Title: Mus musculus Cdca8, Borealin

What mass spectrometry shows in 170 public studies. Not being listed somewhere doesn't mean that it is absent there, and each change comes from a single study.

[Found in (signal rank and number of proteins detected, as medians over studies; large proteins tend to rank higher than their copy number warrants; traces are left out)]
- Hoxb8-derived macrophages | rank 1300 of 5100 (2 studies, 620 to 1900)
- CGR8 cells | rank 1400 of 6000 (1 study)
- E0771 cells | rank 1500 of 6000 (1 study)
- T cells | rank 1700 of 6800 (2 studies, 1600 to 1800)
- pluripotent stem cells | rank 1800 of 7000 (1 study)
- femur | rank 1700 of 6200 (1 study)
- J774A.1 cells | rank 1700 of 5900 (1 study)
- spleen | rank 2000 of 8300 (3 studies, 1900 to 5400)
- retinal progenitor cells | rank 1600 of 4700 (1 study)
- pelvis | rank 1800 of 6100 (1 study)
- embryonic stem cells | rank 1700 of 4900 (22 studies, middle half 1300 to 2400)
- pre-B cells | rank 1300 of 3100 (1 study)
- forearm bone | rank 1900 of 6400 (1 study)
- lung adenocarcinoma cells | rank 1800 of 5500 (1 study)
- lymph node T cells | rank 2200 of 7000 (1 study)
- mIMCD-3 cells | rank 1900 of 5100 (2 studies, 1600 to 2100)
- CD8+ T cells | rank 2200 of 6700 (11 studies, middle half 1700 to 2500)
- cytotoxic T cells | rank 2200 of 6600 (5 studies, 2000 to 2500)
- MutuDC cells | rank 2200 of 6400 (1 study)
- fetal liver HSPCs | rank 1700 of 3800 (1 study)
- bone marrow | rank 2100 of 5700 (2 studies, 1600 to 2600)
- induced regulatory T cells | rank 1700 of 3800 (1 study)
- Neuro-2a cells | rank 2300 of 6900 (3 studies, 2300 to 3000)
- gastruloids | rank 2000 of 5000 (1 study)
- lung tumor | rank 1900 of 4400 (1 study)
- T-cell blasts | rank 1800 of 4100 (1 study)
- bone marrow pro/pre-B cells | rank 1900 of 4200 (1 study)
- anterior presomitic mesoderm | rank 2600 of 7500 (1 study)
- head | rank 2300 of 5800 (1 study)
- spermatogonia | rank 2300 of 5900 (2 studies, 2000 to 2600)
- blood progenitor cells | rank 2800 of 8300 (1 study)
- round spermatids | rank 2600 of 7000 (1 study)
- lineage-negative bone marrow cells | rank 2000 of 4000 (1 study)
- calvaria | rank 2200 of 4600 (1 study)
- γδT17 cells | rank 2500 of 6100 (1 study)
- Ba/F3 cells | rank 2300 of 5300 (2 studies, 1900 to 2800)
- intestinal crypts | rank 2000 of 3800 (2 studies, 1600 to 2400)
- BMA3.1A7 cells | rank 2400 of 5500 (1 study)
- CD4+ T cells | rank 2700 of 6600 (4 studies, 2000 to 3500)
- late 1-cell embryo | rank 2500 of 5200 (2 studies, 1800 to 3100)
- somites | rank 3000 of 7500 (1 study)
- hematopoietic progenitor cells | rank 2800 of 6600 (1 study)
- bone marrow monocytes | rank 2200 of 4100 (1 study)
- posterior presomitic mesoderm | rank 3000 of 7400 (1 study)
- thymus | rank 3100 of 7900 (2 studies, 2500 to 3700)
- Th17 cells | rank 2700 of 6000 (1 study)
- blastocyst | rank 2500 of 5100 (2 studies, 2300 to 2800)
- leukemia stem cells | rank 2800 of 6100 (2 studies, 1900 to 3700)
- Th2 cells | rank 3100 of 7200 (2 studies, 3000 to 3200)
- mast cells | rank 2900 of 6600 (1 study)
- MII oocytes | rank 2600 of 5200 (2 studies, 2000 to 3300)
- embryo | rank 2700 of 5400 (2 studies, 2100 to 3200)
- NIH-3T3 cells | rank 3000 of 6800 (3 studies, 2600 to 4500)
- colon epithelial cells | rank 2500 of 4700 (1 study)
- late 2-cell embryo | rank 2700 of 5200 (2 studies, 2000 to 3500)
- immortalized bone marrow-derived macrophages | rank 2700 of 5100 (3 studies, 1300 to 2900)
- bone marrow-derived macrophages | rank 3100 of 6400 (4 studies, 2800 to 4100)
- hepatoma cells | rank 3700 of 8600 (1 study)
- BV-2 cells | rank 3100 of 6200 (3 studies, 2700 to 3800)
- spermatocytes | rank 3400 of 7000 (1 study)
- pancreatic cancer organoids | rank 2900 of 5100 (1 study)
- embryonic fibroblasts | rank 3300 of 6500 (12 studies, middle half 2800 to 4100)
- fibroblasts | rank 2900 of 4800 (1 study)
- preCFU-E bone marrow progenitors | rank 2800 of 4400 (1 study)
- AML cells | rank 3200 of 5600 (1 study)
- RAW264.7 cells | rank 3400 of 5700 (2 studies, 3300 to 3400)
- colon epithelium (Mus musculus with Citrobacter rodentium) | rank 3700 of 6300 (1 study)
- immortalized macrophages | rank 3300 of 4900 (1 study)
- muscle stem cells | rank 3900 of 6900 (1 study)
- intestinal organoids | rank 3400 of 5300 (2 studies, 3000 to 3900)
- macrophages | rank 3500 of 5500 (2 studies, 3400 to 3600)
- colon (Mus musculus with Citrobacter rodentium) | rank 3300 of 4700 (1 study)
- Hepa 1-6 cells | rank 3800 of 6100 (2 studies, 2700 to 4900)
- C2C12 cells | rank 4200 of 7200 (1 study)
- ML-1 cells | rank 4400 of 7000 (1 study)
- primary myoblasts | rank 4000 of 6000 (1 study)
- embryo head | rank 4600 of 7400 (1 study)
- B16-F10 cells | rank 4700 of 7400 (1 study)
- IMG microglial cells | rank 4900 of 7700 (2 studies, 4300 to 5500)
- B cells | rank 5100 of 7500 (1 study)

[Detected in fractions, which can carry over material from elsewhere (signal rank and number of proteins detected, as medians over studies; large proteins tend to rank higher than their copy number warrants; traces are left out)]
- embryonic stem cells, mitotic chromosomes | rank 100 of 3100 (1 study)
- pluripotent stem cells, chromatin | rank 360 of 5600 (1 study)
- embryonic stem cells, chromatin | rank 350 of 3400 (6 studies, 150 to 720)
- embryonic stem cells, acid-extracted histones | rank 230 of 1200 (1 study)
- embryonic stem cells, nucleus | rank 560 of 4900 (2 studies, 500 to 620)
- Neuro-2a cells, insoluble fraction | rank 230 of 800 (1 study)
- pachytene/diplotene/diakinesis spermatocytes, chromatin | rank 490 of 2000 (1 study)
- bone marrow, cytoplasm | rank 1200 of 7300 (1 study)
- early differentiated embryonic stem cells, chromatin | rank 1100 of 4200 (1 study)
- epiblast stem cells, chromatin | rank 1100 of 4000 (1 study)
- C2C12 cells, nucleus | rank 1400 of 5800 (1 study)

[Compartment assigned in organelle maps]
- nuclear chromatin | E14TG2a cells
- chromatin | E14TG2a cells

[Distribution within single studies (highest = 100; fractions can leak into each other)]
- blastocyst 100, morula 64, 8-cell embryo 57, 4-cell embryo 50, down to late 2-cell embryo 40

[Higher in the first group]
- LPS + IL-4 stimulation vs naive [primary B cells from mouse lymph nodes, activated in culture]: quantified only in LPS + IL-4 (n=3)
- LPS and IL-4 (24 h) vs naive [CD19+ B cells sorted from lymph nodes of adult C57BL/6 mice]: quantified only in LPS + IL-4 (n=3)
- anti-CD40 (40 h) vs naive [B cells purified from lymph nodes of adult C57BL/6 mice]: quantified only in CD40 (n=3)
- anti-CD40 + IL-4 (40 h) vs naive [B cells purified from lymph nodes of adult C57BL/6 mice]: quantified only in CD40 + IL-4 (n=3)
- anti-IgM (40 h) vs naive [B cells purified from lymph nodes of adult C57BL/6 mice]: quantified only in IgM (n=3)
- anti-IgM + anti-CD40 (40 h) vs naive [B cells purified from lymph nodes of adult C57BL/6 mice]: quantified only in IgM + CD40 (n=3); this study has 2 more such comparisons
- blastocyst vs full-grown oocyte [blastocysts from C57BL/6J female x PWK/PhJ male mice, cultured in vitro from 8-cell embryos vs full-grown oocytes of C57BL/6J female mice]: quantified only in Blastocyst (n=2)
- Acly shRNA knockdown vs control [mouse C3H10T1/2 cells]: 1.9-fold (n=3)
- G2 and M phase vs late G1 phase [activated OT-1 CD8 T cells expanded in culture from mouse lymph nodes, fixed and sorted by cell cycle phase]: 1.7-fold (n=3)
- wild-type C. rodentium-attached cells (6 dpi) vs uninfected [EpCAM+ colonic epithelial cells sorted from distal colon of C57BL/6 mice]: 1.3-fold (n=3)
- CRM12 C. rodentium-attached cells (6 dpi) vs uninfected [EpCAM+ colonic epithelial cells sorted from distal colon of C57BL/6 mice]: 1.4-fold (n=3)
- epiblast-like cells (48 h differentiation) vs naive embryonic stem cells, both wild type [epiblast-like cells differentiated for 48 h from mouse J1 embryonic stem cells vs naive mouse J1 embryonic stem cells cultured in 2i/LIF]: 2-fold (n=3)
- 6-AN/Cys@ZIF-8 (24 h) vs untreated [mouse Hepa1-6 hepatoma cells]: 1.5-fold (n=4)
- LPS (6 h) vs untreated, in MARCKS knockout cells [immortalized mouse macrophages with CRISPR MARCKS knockout]: 1.9-fold (n=3)
- LPS (24 h) vs untreated, in MARCKS knockout cells [immortalized mouse macrophages with CRISPR MARCKS knockout]: 1.7-fold (n=3)
- wild-type Citrobacter rodentium infection vs uninfected [intestinal epithelial cells isolated from the colon of mice]: 2.8-fold (n=2)
- osmotic stress (sucrose 450 mosm/L, 24 h) vs control medium, both mock transfected [mouse embryonic fibroblast (MEF) cells]: 1.7-fold (n=5)
- osmotic stress (sucrose 450 mosm/L, 24 h) vs control medium, both Bpgm knockdown [mouse embryonic fibroblast (MEF) cells]: 1.6-fold (n=5)
- Ndufs4 knockout vs non-targeting control [allograft tumors of mouse melanoma cells grown in C57BL/6 mice]: 1.6-fold (n=4)
- tirapazamine-resistant subline (kept in 5 µM tirapazamine) vs parental line [mouse MH22a hepatoma cells]: 1.3-fold (n=3)
- Erk1 R84S vs wild-type Erk1, day 3 [NIH3T3 mouse fibroblast stable clones expressing human Erk1]: 2.8-fold (n=3)
- G2 and M phase vs G1 phase [mouse NIH3T3 fibroblasts, fixed and sorted by cell cycle phase]: 2.8-fold (n=4)
- LPS (24 h) vs untreated [mouse RAW 264.7 macrophage cells]: 1.7-fold (n=3)
- early pachytene vs zygotene spermatocytes [sorted male germ cells from mouse testis]: 1.6-fold (n=3)
- early diplotene vs late pachytene spermatocytes [sorted male germ cells from mouse testis]: 1.8-fold (n=3)

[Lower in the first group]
- Eif4a1 knockout vs wild type [splenic B cells from Cd23-cre mice activated for 24 h on CD40L-expressing feeder cells with IL-4]: 12-fold (n=3)
- rapamycin vs no rapamycin, both with anti-IgM + anti-CD40 + IL-4 [primary B cells from mouse lymph nodes, activated in culture]: quantified only in IgM+CD40+IL-4 (n=3)
- TLR9 ligand added vs none, in Rock1 knockout B cells stimulated with anti-IgM and anti-CD40 [splenic CD23+ B cells from mice, purified and stimulated in vitro]: 1.5-fold (n=4)
- quizartinib (24 h) vs untreated [mouse Ba/F3 cells expressing FLT3-ITD with the insertion in the tyrosine kinase domain]: 1.6-fold (n=4)
- adenine-induced chronic kidney disease vs control diet, both vehicle-treated [tibial bone marrow of adult male C57BL/6JCrl mice]: 1.6-fold (n=5)
- Compound 27 Elovl1 inhibitor (5 days) vs vehicle [cytoplasmic fraction of bone marrow cells from INR leukemic mice co-cultured with bone marrow endothelial cells]: 1.6-fold (n=3)
- Compound 27 Elovl1 inhibitor (7 days) vs vehicle [membrane fraction of bone marrow cells from INR leukemic mice co-cultured with bone marrow endothelial cells]: 2.1-fold (n=3)
- leukemia with heterozygous mutant IL7R vs control pro/pre-B cells [sorted CD45-intermediate B220-intermediate IgM-negative pro- and pre-B cell precursors from bone marrow of mice]: 1.8-fold (n=3)
- leukemia with homozygous mutant IL7R vs control pro/pre-B cells [sorted CD45-intermediate B220-intermediate IgM-negative pro- and pre-B cell precursors from bone marrow of mice]: 1.8-fold (n=3)
- CD3/CD28 activation for 48 h vs non-stimulated, empty vector [primary CD4+ T cells from mice transduced with an empty vector]: 1.8-fold (n=4)
- Foxk1 knockout vs wild type, CD3/CD28 stimulation for 24 h [CD8+ T cells from wild-type mice]: 1.5-fold (n=4)
- C. rodentium-attached vs non-attached cells, wild-type infection at 6 dpi [EpCAM+ colonic epithelial cells sorted from distal colon of C57BL/6 mice]: 2.3-fold (n=3)
- C. rodentium-attached vs non-attached cells, CRM12 infection at 6 dpi [EpCAM+ colonic epithelial cells sorted from distal colon of C57BL/6 mice]: 1.9-fold (n=3)
- day 3 vs day 0 of reprogramming, wild-type [mouse embryonic fibroblasts and early iPSC colonies during reprogramming with Yamanaka factors]: 1.5-fold (n=3)
- Ctu1 knockout vs control, both with 50 nM rapamycin [mouse EPP2 pancreatic cancer cells with doxycycline-induced Cas9]: 1.5-fold (n=5)
- Elp3 knockout vs control, both with 50 nM rapamycin [mouse EPP2 pancreatic cancer cells with doxycycline-induced Cas9]: 1.6-fold (n=5)
- 50 nM rapamycin (40 h) vs DMSO in Ctu1 knockout cells [mouse EPP2 pancreatic cancer cells with doxycycline-induced Cas9]: 1.8-fold (n=5)
- 50 nM rapamycin (40 h) vs DMSO in Elp3 knockout cells [mouse EPP2 pancreatic cancer cells with doxycycline-induced Cas9]: 1.6-fold (n=5)
- 72 h vs 0 h [mouse embryonic stem cell-derived gastruloids]: 1.6-fold (n=3)
- 96 h vs 0 h [mouse embryonic stem cell-derived gastruloids]: 1.7-fold (n=3)
- 120 h vs 0 h [mouse embryonic stem cell-derived gastruloids]: 1.6-fold (n=3)
- Pam3CSK4 priming then transfected Kdo2-lipid A vs untreated [immortalized bone-marrow-derived macrophages from mice]: quantified only in Untreated (n=3)
- Mycobacterium tuberculosis infection (MOI 5, 24 h) vs uninfected [J774.2 mouse macrophage cells]: 2.8-fold (n=3)
- cisplatin-treated alveolar lesions vs vehicle-treated central lesions [microdissected small cell lung cancer tumor areas from formalin-fixed lungs of RPF genetically engineered mice]: 5-fold (n=3)
- Neisseria OMVs (50 µg/mL, 24 h) vs PBS [mouse macrophages in culture]: 3-fold (n=3)
- LPS (100 ng/ml, 24 h) vs untrained [macrophages differentiated in culture from mouse Hoxb8 progenitors with M-CSF]: quantified only in untrained (n=4)
- poly(I:C) (10 µg/ml, 24 h) vs untrained [macrophages differentiated in culture from mouse Hoxb8 progenitors with M-CSF]: quantified only in untrained (n=4)
- IgE, IL-4 and IL-33 vs untreated [cultured primary mouse mast cells]: 1.9-fold (n=4)
- day 3 vs day 1 after plating, wild-type Erk1 [NIH3T3 mouse fibroblast stable clones expressing human Erk1]: 4.3-fold (n=3)
- ERK inhibitor (24 h) vs DMSO [primary myoblasts isolated from mouse gastrocnemius muscle and expanded in culture]: quantified only in DMSO control (n=3)
- LPS vs untreated, in ROSA control knockout cells [RAW264.7-Dox-Cas9 mouse macrophage cells with Cas9 induced by doxycycline]: 4.8-fold (n=3)
- round spermatids vs late diplotene spermatocytes [sorted male germ cells from mouse testis]: 2.9-fold (n=3)
- zygotene vs leptotene spermatocytes [sorted male germ cells from mouse testis]: 1.6-fold (n=3)
- 4 weeks vs 1 week of age [spleen of C57BL/6J mice]: 2.5-fold (n=10)
- 8 weeks vs 4 weeks of age [spleen of C57BL/6J mice]: 2.2-fold (n=10)
- IL-1β and IL-23 (psoriatic) vs IL-7 alone (homeostatic) [in vitro-expanded IL-17-producing γδ T cells from mouse lymph nodes]: 1.6-fold (n=12)

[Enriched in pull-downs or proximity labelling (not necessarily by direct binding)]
- EdU pulse vs DMSO control, harvested immediately [streptavidin pull-downs of EdU-labelled DNA-bound proteins from murine polyomavirus-infected C57 mouse embryonic fibroblasts]: quantified only in Pulse EdU (n=5)
- EdU pulse-chase (2 h) vs DMSO control with 2 h chase [streptavidin pull-downs of EdU-labelled DNA-bound proteins from murine polyomavirus-infected C57 mouse embryonic fibroblasts]: quantified only in Chase EdU (n=5)
- flow-sorted mitotic chromosomes vs mitotic lysate pellet [mitotic lysate pellet of metaphase-arrested mouse E14Tg2a embryonic stem cells]: 7.3-fold (n=3)
- H3K9me3-targeted ProtA-Turbo vs IgG-targeted control, in Suv39h wild-type cells [streptavidin pull-downs after antibody-targeted ProtA-Turbo biotinylation in mouse embryonic stem cells]: 3.2-fold (n=2)
- TET1 pull-down from wild-type cells vs Tet1 knockout cells [anti-TET1 ChIP-MS pull-downs from mouse embryonic stem cells grown in serum plus LIF]: quantified only in wild type (n=3)
- TRF2 ChIP vs IgG ChIP [ChIP pull-downs of crosslinked chromatin from mouse R1E embryonic stem cells]: 16-fold (n=4)
- POLE3-TurboID pull-down vs control [streptavidin pull-downs of biotinylated proteins from S-phase synchronized mouse NIH3T3 cells]: quantified only in POLE3 (n=2)

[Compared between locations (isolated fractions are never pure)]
- CD11b-high vs CD11b-low precursors, both from control mice [Mus musculus bone marrow monocytes]: 1.9-fold lower (n=4)
- pDC vs cDC2 [Mus musculus]: quantified only in cDC2 (n=4)
- CD8+ vs CD4+ T-cell blast lysate [Mus musculus T-cell blasts]: 1.6-fold lower (n=3)

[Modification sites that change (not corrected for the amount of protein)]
- S164 phosphorylation (Q8BHX3): ruxolitinib and EPO vs EPO alone, wild-type JAK2 [mouse Ba/F3 pro-B cells expressing JAK2]: 4.3-fold lower (n=4)
- S175 phosphorylation (Q8BHX3): JAK2 V617F vs wild-type JAK2, both untreated [mouse Ba/F3 pro-B cells expressing JAK2]: quantified only in V617F untreated (n=4)
- S175 phosphorylation (Q8BHX3): EPO vs untreated, wild-type JAK2 [mouse Ba/F3 pro-B cells expressing JAK2]: quantified only in WT EPO (n=4)
- S175 phosphorylation (Q8BHX3): day 3 vs day 1 after plating, wild-type Erk1 [mouse NIH3T3 cell clones stably expressing human Erk1]: 6.3-fold lower (n=3)
- S175 phosphorylation (Q8BHX3): day 3 vs day 1 after plating, Erk1 R84H [mouse NIH3T3 cell clones stably expressing human Erk1]: 8.9-fold lower (n=3)
- S175 phosphorylation (Q8BHX3): day 3 vs day 1 after plating, Erk1 R84S [mouse NIH3T3 cell clones stably expressing human Erk1]: 3.1-fold lower (n=3)
- S175 phosphorylation (Q8BHX3): BVD-523 vs no inhibitor, Erk1 R84S, day 3 [mouse NIH3T3 cell clones stably expressing human Erk1]: 2.3-fold lower (n=3)
- S175 and/or T180 phosphorylation (Q8BHX3): Ybx1 shRNA knockdown vs non-targeting shRNA [mouse Ba/F3 pro-B cells expressing JAK2 V617F]: quantified only in Ybx1 knockdown (n=4)
- S228 phosphorylation (Q8BHX3): day 3 vs day 1 after plating, wild-type Erk1 [mouse NIH3T3 cell clones stably expressing human Erk1]: 3.6-fold lower (n=3)
- S228 phosphorylation (Q8BHX3): day 3 vs day 1 after plating, Erk1 R84H [mouse NIH3T3 cell clones stably expressing human Erk1]: 2-fold lower (n=3)
- T106 phosphorylation (Q8BHX3): HBSS starvation (1 h) vs fed DMEM, in ULK1-re-expressing cells [ULK1/ULK2 double knockout mouse embryonic fibroblasts]: 2.6-fold lower (n=5)